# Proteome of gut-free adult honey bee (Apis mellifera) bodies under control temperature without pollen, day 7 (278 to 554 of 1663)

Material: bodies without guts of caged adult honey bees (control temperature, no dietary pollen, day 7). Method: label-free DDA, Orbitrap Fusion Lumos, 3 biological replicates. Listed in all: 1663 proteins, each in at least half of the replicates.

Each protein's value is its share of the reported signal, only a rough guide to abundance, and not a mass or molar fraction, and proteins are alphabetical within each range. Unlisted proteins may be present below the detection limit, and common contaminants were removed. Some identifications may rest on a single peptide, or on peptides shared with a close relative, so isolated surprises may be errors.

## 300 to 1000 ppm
  100577527 – Uncharacterized protein LOC100577527
  102655756 – PDZ and LIM domain protein 7-like
  102656934 – Stress-induced-phosphoprotein 1
  408520 – Upstream activation factor subunit spp27
  409150 – Probable enoyl-CoA hydratase, mitochondrial
  409485 – Cytoplasmic aconitate hydratase
  409586 – NADH dehydrogenase [ubiquinone] 1 beta subcomplex subunit 9
  409589 – Large ribosomal subunit protein uL16
  409832 – 60S ribosomal protein L18a
  410013 – Calexcitin-2
  411989 – Eukaryotic initiation factor 4A
  412092 – Myosin heavy chain, non-muscle isoform X1
  412305 – Succinate-semialdehyde dehydrogenase, mitochondrial
  412543 – Uncharacterized protein LOC412543 isoform X1
  413296 – Small ribosomal subunit protein eS1
  551211 – Elongation factor 1-gamma
  551939 – 28S ribosomal protein S35, mitochondrial
  724488 – Protein lethal(2)essential for life
  724721 – Farnesol dehydrogenase
  725884 – Large ribosomal subunit protein P2
  726134 – Carboxylic ester hydrolase
  APD2 – Apidermin 2
  Cat – Catalase
  LOC100576326 – Phenoloxidase-activating factor 2
  LOC408936 – RNA-binding protein squid isoform X1
  LOC412231 – Trans-1,2-dihydrobenzene-1,2-diol dehydrogenase
  LOC413868 – Large ribosomal subunit protein uL1
  LOC503505 – Icarapin-like precursor
  LOC551113 – Multifunctional fusion protein
  LOC552429 – Peroxiredoxin-5
  LOC552572 – Eukaryotic translation initiation factor 5A
  LOC724838 – Uncharacterized protein LOC724838
  LOC725960 – Neurofilament heavy polypeptide
  LOC726668 – PDZ and LIM domain protein 3 isoform X3
  LOC727165 – Flocculation protein FLO11
  Mrjp2 – Major royal jelly protein 2
  Obp14 – Odorant binding protein 14 precursor
  Obp19 – OBP19

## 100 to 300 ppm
  102654146 – Antifreeze protein Maxi
  102654987 – Ras-related protein Rab-1A
  102655896 – Nucleoplasmin-like protein isoform X1
  406119 – Lambda crystallin-like protein
  406120 – Large ribosomal subunit protein P1
  406147 – Short-chain dehydrogenase/reductase isoform X1
  406152 – Epoxide hydrolase
  408353 – Proteasome subunit beta
  408368 – Adenosylhomocysteinase
  408395 – Carboxylic ester hydrolase
  408589 – Uncharacterized protein LOC408589 isoform X1
  408722 – Sodium/potassium-transporting ATPase subunit beta-2
  408807 – IRP30
  408827 – Carbonic anhydrase
  408837 – Cytochrome c oxidase subunit 5A, mitochondrial
  408848 – Galectin
  409004 – Ras-related protein Rab6 isoform X1
  409015 – Probable elongation factor 1-delta isoform X2
  409126 – Ras-related protein Rab-2
  409294 – Large ribosomal subunit protein uL14
  409299 – Adenylosuccinate synthetase
  409340 – UV excision repair protein RAD23
  409341 – Lysosomal aspartic protease
  409355 – Glutaredoxin 3
  409386 – Ubiquitin-conjugating enzyme E2 N
  409469 – Cytochrome P450 4G11 isoform X1
  409479 – Large ribosomal subunit protein eL6
  409481 – ADP-ribosylation factor
  409490 – Glutathione S-transferase D1
  409520 – Glucosamine-6-phosphate isomerase
  409528 – 60S ribosomal protein L7a
  409552 – 40S ribosomal protein S10
  409643 – Failed axon connections isoform X1
  409728 – 40S ribosomal protein S5
  409793 – NADH dehydrogenase [ubiquinone] flavoprotein 2, mitochondrial
  409809 – T-complex protein 1 subunit beta
  409825 – T-complex protein 1 subunit epsilon
  409910 – Ras-like GTP-binding protein Rho1 isoform X2
  409978 – Proteasome subunit beta
  410080 – Spermine synthase isoform X1
  410149 – Carboxypeptidase Q
  410241 – Ras-related protein Rab-10 isoform X1
  410325 – Trifunctional enzyme subunit alpha, mitochondrial
  410420 – Isochorismatase domain-containing protein 1
  410451 – Carboxypeptidase
  410486 – Small ribosomal subunit protein uS2
  410636 – CDGSH iron-sulfur domain-containing protein 2 homologue
  410638 – Aromatic-L-amino-acid decarboxylase
  410958 – E1 ubiquitin-activating enzyme
  411206 – Proteasome subunit beta
  411378 – Prostaglandin reductase 1
  411385 – Ester hydrolase C11orf54 homolog
  411411 – NADH dehydrogenase [ubiquinone] iron-sulfur protein 3, mitochondrial
  411622 – Uncharacterized protein LOC411622
  411647 – Reticulocalbin-3
  411695 – Proteasome subunit beta type-1
  411765 – Rab GDP dissociation inhibitor
  411832 – Translationally-controlled tumor protein homolog
  411833 – La protein homolog
  412080 – Coronin
  412197 – Protein lethal(2)essential for life
  412232 – Dipeptidyl peptidase 3
  412266 – 60S ribosomal protein L27
  412276 – Epimerase family protein SDR39U1
  412460 – cystathionine gamma-lyase
  412670 – phosphoserine transaminase
  412714 – cAMP-dependent protein kinase type I regulatory subunit isoform X1
  412808 – Aminopeptidase
  412815 – Fatty acid synthase
  413137 – Ribosomal protein L15
  413438 – Dynamin-like GTPase OPA1, mitochondrial
  413567 – L-xylulose reductase
  413657 – Presequence protease, mitochondrial
  413822 – Ubiquitin-conjugating enzyme E2-18 kDa
  413891 – Complex I-49kD
  550694 – T-complex protein 1 subunit eta
  550716 – Clathrin heavy chain
  550885 – Nicotinate phosphoribosyltransferase
  551125 – 40S ribosomal protein S15Aa
  551205 – Glucosidase II subunit alpha
  551415 – NIF3-like protein 1
  551436 – T-complex protein 1 subunit theta
  551523 – Adenylate kinase
  551541 – Uncharacterized protein LOC551541
  551603 – Ras-related protein Rab-11A
  551757 – Cytochrome b-c1 complex subunit 7
  551775 – acetyl-CoA C-acyltransferase
  551779 – Histone H2A
  551843 – Mitochondrial proton/calcium exchanger protein
  551861 – ATP synthase F(0) complex subunit e, mitochondrial
  551867 – Small ribosomal subunit protein uS15
  551870 – 60S ribosomal protein L36
  551922 – NPC intracellular cholesterol transporter 2 homolog a
  551944 – Prohibitin-2
  551956 – Proteasome subunit alpha type
  551961 – V-type proton ATPase subunit G
  552009 – MICOS complex subunit
  552086 – Aldose 1-epimerase
  552121 – N(G),N(G)-dimethylarginine dimethylaminohydrolase 1 isoform X1
  552180 – Cob(I)yrinic acid a,c-diamide adenosyltransferase, mitochondrial
  552241 – Large ribosomal subunit protein uL18
  552316 – GMP reductase
  552318 – Large ribosomal subunit protein uL15
  552476 – V-type proton ATPase subunit F
  552534 – Uncharacterized protein LOC552534
  552564 – 40S ribosomal protein S7
  552639 – Acylphosphatase
  552649 – Elongation factor 1-beta'
  552712 – 6-phosphogluconate dehydrogenase, decarboxylating
  552722 – Glyoxalase domain-containing protein 4
  552830 – Alpha-soluble NSF attachment protein
  552835 – Glutaredoxin-related protein 5, mitochondrial
  724142 – Large ribosomal subunit protein eL24
  724233 – Small ribosomal subunit protein eS17
  724274 – Protein lethal(2)essential for life
  724368 – DnaJ homolog subfamily A member 1
  724369 – 40S ribosomal protein S25
  724449 – Protein lethal(2)essential for life
  724868 – Small ribosomal subunit protein uS17
  724904 – acylphosphatase
  725147 – Small ribosomal subunit protein uS14
  725148 – Uncharacterized protein LOC725148
  725312 – Dynein light chain
  725680 – Vesicle-fusing ATPase
  725705 – Mitochondrial import inner membrane translocase subunit
  726013 – Small ribosomal subunit protein uS10
  726269 – Glutathione peroxidase
  726691 – Cuticular protein CPF2 isoform 1 precursor
  726692 – Histone H3
  726860 – Cytochrome b5
  727049 – NADH dehydrogenase [ubiquinone] 1 alpha subcomplex subunit 2
  727128 – Large ribosomal subunit protein eL34
  727293 – Guanine deaminase
  727306 – BolA-like protein 3 isoform X1
  727456 – glucose-6-phosphate 1-epimerase
  727483 – Protein stunted isoform X1
  A0A343ITG4 – Cytochrome c oxidase subunit 2
  Apd-2 – Apidermin 2 isoform X1
  Calpb – Calpain-B isoform X4
  CPR22 – Cuticular protein 22 precursor
  Glob1 – Globin 1
  GstS1 – glutathione transferase
  Hex110 – Hexamerin 110 isoform X1
  LOC100576085 – Ras-related protein Rab-8A isoform X1
  LOC100577053 – Glycine cleavage system P protein
  LOC102653609 – Paramyosin, short form-like
  LOC102654465 – Acyl-CoA dehydrogenase family member 9, mitochondrial-like
  LOC102654610 – Putative hydroxypyruvate isomerase
  LOC102654919 – 26S proteasome non-ATPase regulatory subunit 5
  LOC113218560 – Proteasome subunit alpha type
  LOC113218723 – Fibrous sheath CABYR-binding protein-like
  LOC113218757 – Proteasome subunit alpha type
  LOC406081 – Glucose oxidase
  LOC408367 – NADH dehydrogenase [ubiquinone] flavoprotein 1, mitochondrial
  LOC408603 – Glucose dehydrogenase
  LOC408677 – Uncharacterized protein LOC408677 isoform X6
  LOC408695 – Uncharacterized protein LOC408695
  LOC408775 – Heterogeneous nuclear ribonucleoprotein R isoform X2
  LOC408860 – Haloacid dehalogenase-like hydrolase domain-containing protein 2
  LOC409160 – Dihydropteridine reductase
  LOC409474 – Laminin subunit gamma-1
  LOC409693 – Inositol-1-monophosphatase
  LOC409713 – Uncharacterized protein LOC409713 isoform X1
  LOC409741 – Rho GDP-dissociation inhibitor 3
  LOC409831 – proteasome endopeptidase complex
  LOC409986 – Peroxisomal multifunctional enzyme type 2
  LOC410158 – Adenylyl cyclase-associated protein 1 isoform X4
  LOC410678 – Uncharacterized protein LOC410678
  LOC410687 – Flavin-containing monooxygenase
  LOC410857 – Protein lethal(2)essential for life
  LOC411046 – Serine/threonine-protein phosphatase
  LOC411171 – STI1 domain-containing protein
  LOC411417 – Uncharacterized protein LOC411417 isoform X2
  LOC411607 – 4a-hydroxytetrahydrobiopterin dehydratase
  LOC411697 – Short-chain specific acyl-CoA dehydrogenase, mitochondrial
  LOC411714 – Uncharacterized protein C05D11.1 isoform X1
  LOC411789 – Protein krasavietz
  LOC411808 – Proline dehydrogenase
  LOC411892 – V-type proton ATPase subunit C
  LOC412025 – Very long-chain specific acyl-CoA dehydrogenase, mitochondrial
  LOC412409 – Mitochondrial import inner membrane translocase subunit TIM44
  LOC412458 – Farnesol dehydrogenase
  LOC412862 – SET domain-containing protein SmydA-8
  LOC413012 – EH domain-containing protein 3
  LOC413014 – NADH dehydrogenase [ubiquinone] 1 alpha subcomplex subunit 5
  LOC413165 – Dynein axonemal assembly factor 1 homolog
  LOC413539 – Insulin-degrading enzyme
  LOC413627 – Regucalcin
  LOC550711 – 60S acidic ribosomal protein P0
  LOC550955 – Gamma-glutamylcyclotransferase family protein
  LOC551072 – carbonyl reductase (NADPH)
  LOC551272 – Talin-1 isoform X3
  LOC551295 – T-complex protein 1 subunit zeta
  LOC551552 – Xaa-Pro dipeptidase
  LOC551763 – Hypoxia up-regulated protein 1
  LOC551769 – GrpE protein homolog
  LOC551770 – Cytosolic purine 5'-nucleotidase isoform X1
  LOC551866 – NADH dehydrogenase [ubiquinone] 1 alpha subcomplex subunit 9, mitochondrial
  LOC551919 – Leupaxin isoform X8
  LOC552024 – Uncharacterized protein LOC552024
  LOC552075 – GTP cyclohydrolase 1
  LOC552210 – Fumarylacetoacetase
  LOC552322 – Histone H2A
  LOC552328 – Glycogen [starch] synthase
  LOC552470 – Prostaglandin E synthase 3
  LOC552636 – Dipeptidase
  LOC552663 – Pyridoxal kinase
  LOC552665 – Quinone oxidoreductase-like protein 2-like
  LOC552720 – V-type proton ATPase subunit E
  LOC724421 – Fibrillin-2
  LOC724719 – NADH dehydrogenase [ubiquinone] 1 beta subcomplex subunit 11, mitochondrial
  LOC724827 – NADH dehydrogenase [ubiquinone] 1 beta subcomplex subunit 7
  LOC724870 – NADPH--cytochrome P450 reductase
  LOC724933 – Indole-3-acetaldehyde oxidase
  LOC725038 – NPC intracellular cholesterol transporter 2 homolog a
  LOC725383 – Large ribosomal subunit protein eL38
  LOC725432 – 60S ribosomal protein L37a
  LOC725621 – Uncharacterized protein LOC725621
  LOC725700 – Vacuolar protein sorting-associated protein 29
  LOC725756 – Beta-galactosidase
  LOC725942 – Glutathione S-transferase 1-1
  LOC726042 – Cytochrome c oxidase subunit 6A1, mitochondrial
  LOC726171 – 60S ribosomal protein L11
  LOC726286 – Uncharacterized protein LOC726286
  LOC726295 – 40S ribosomal protein S27
  LOC726399 – Transcriptional activator protein Pur-beta isoform X5
  LOC726736 – Laminin subunit beta-2
  LOC726818 – Beta-hexosaminidase
  LOC727168 – 1,4-alpha-glucan branching enzyme
  mrjp3 – Bee-milk protein
  Mrjp5 – Major royal jelly protein 5
  Mrjp9 – Major royal jelly protein 9
  Obp13 – OBP13
  Obp17 – OBP17
  P56682 – Chymotrypsin inhibitor
  pkar2 – cAMP-dependent protein kinase type II regulatory subunit
  Ppib – Peptidyl-prolyl cis-trans isomerase
  Rps14 – 40S ribosomal protein S14
  TpnCIIIb – Troponin C type IIIb